SM with a 14:1 acyl chain

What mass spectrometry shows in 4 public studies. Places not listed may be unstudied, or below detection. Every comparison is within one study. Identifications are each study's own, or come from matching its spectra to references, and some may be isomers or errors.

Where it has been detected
liver (Mus musculus)	3 studies
epididymal adipose tissue (Mus musculus)	1 study
cerebral cortex (Mus musculus)	1 study
skeletal muscle (Mus musculus)	1 study

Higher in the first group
cerebral cortex of male C57BL/6J mice | aged (112 weeks) vs young (8 weeks) | 1.5-fold (n=5)